== ribA, GTP cyclohydrolase-2 in Proteus mirabilis ==

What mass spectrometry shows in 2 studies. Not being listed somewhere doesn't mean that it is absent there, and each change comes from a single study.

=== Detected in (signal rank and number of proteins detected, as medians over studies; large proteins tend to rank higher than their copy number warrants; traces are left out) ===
* cultured cells  #680 of 1700 (1 study)
* biofilm (Proteus mirabilis with Escherichia coli)  #1500 of 5300 (1 study)
* biofilm (Proteus mirabilis with Enterococcus faecalis)  #1500 of 5000 (1 study)
* biofilm (Proteus mirabilis with Escherichia coli with Enterococcus faecalis)  #1700 of 5700 (1 study)